# CYP39A1 – 24-hydroxycholesterol 7-alpha-hydroxylase in Homo sapiens [Q9NYL5]

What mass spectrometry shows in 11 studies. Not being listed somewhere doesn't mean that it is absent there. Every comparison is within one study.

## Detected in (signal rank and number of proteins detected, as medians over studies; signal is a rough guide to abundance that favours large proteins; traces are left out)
liver  #2900 of 5600 (5 studies, 1900 to 3500)
hepatocytes  #2900 of 5100 (3 studies, 2200 to 3200)

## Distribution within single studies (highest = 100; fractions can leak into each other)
hepatocytes 100

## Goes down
10 mM FAC with copper vs untreated [human Huh7 hepatoma cells]: 2.2-fold (n=4)
day 7 of neuronal differentiation vs undifferentiated iPSCs [human KOLF2.1J iPSCs differentiated into neurons in culture]: 1.6-fold (n=5)
day 10 of neuronal differentiation vs undifferentiated iPSCs [human KOLF2.1J iPSCs differentiated into neurons in culture]: 2.4-fold (n=5)
day 14 of neuronal differentiation vs undifferentiated iPSCs [human KOLF2.1J iPSCs differentiated into neurons in culture]: 3.7-fold (n=5)
day 21 of neuronal differentiation vs undifferentiated iPSCs [human KOLF2.1J iPSCs differentiated into neurons in culture]: 2.7-fold (n=5)
day 28 of neuronal differentiation vs undifferentiated iPSCs [human KOLF2.1J iPSCs differentiated into neurons in culture]: 3.8-fold (n=5)
lymphocyte-rich hepatocellular carcinoma vs adjacent normal tissue [formalin-fixed paraffin-embedded liver tissue from patients with hepatocellular carcinoma]: 2.9-fold (n=13)

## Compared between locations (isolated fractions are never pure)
hepatic stellate cells vs hepatocytes [Homo sapiens]: quantified only in Hepatocytes (n=3)
liver sinusoidal endothelial cells vs hepatocytes [Homo sapiens]: quantified only in Hepatocytes (n=3)